# Uncharacterized protein (A0A1D5PDV7), Gallus gallus

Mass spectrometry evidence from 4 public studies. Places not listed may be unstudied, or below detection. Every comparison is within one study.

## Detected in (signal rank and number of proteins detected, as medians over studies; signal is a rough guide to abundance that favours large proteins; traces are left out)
• midbrain; no. 3300 of 5800 (1 study)
• chondrogenic micromass culture; no. 3600 of 5900 (1 study)
• bursa of Fabricius (Gallus gallus with Reticuloendotheliosis virus); no. 3900 of 5600 (1 study)

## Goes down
• chondrogenic micromass cultures from chicken embryonic limb bud chondroprogenitor cells; day 15 vs day 1 of chondrogenic culture: quantified only in Day 1 (n=3)

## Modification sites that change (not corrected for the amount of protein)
• S104 phosphorylation (A0A1D5PDV7): chicken embryos (blastoderm); cold storage at 16 °C for 1 day vs fresh: 1.6x lower (n=3)
• S104 phosphorylation (A0A1D5PDV7): chicken embryos (blastoderm); diapause (cold storage at 16 °C for about a week) vs fresh: 1.5x lower (n=3)
• S104 phosphorylation (A0A1D5PDV7): chicken embryos (blastoderm); 4 h incubation at 37.8 °C vs diapause: 1.6x higher (n=3)
• S62 phosphorylation (A0A1D5PDV7): chicken embryos (blastoderm); 4 h incubation at 37.8 °C vs diapause: 1.3x higher (n=3)